**HSPA1, Heat shock 70 kDa protein 1/2, Homo sapiens**

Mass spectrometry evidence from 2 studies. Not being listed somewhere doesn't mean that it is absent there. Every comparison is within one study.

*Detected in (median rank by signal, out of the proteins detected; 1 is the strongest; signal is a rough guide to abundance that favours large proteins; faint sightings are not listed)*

GAMG cells | rank 130 of 6600 (1 study)
MDA-MB-435 cells | rank 520 of 2000 (1 study)

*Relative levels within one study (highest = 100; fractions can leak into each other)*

HEK293 cells 100, HepG2 cells 62, A549 cells 38, RKO cells 37, down to Jurkat cells 12

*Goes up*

human MDA-MB-435 cells | CPYPP (10 µM, 24 h) vs untreated | 160x (n=2)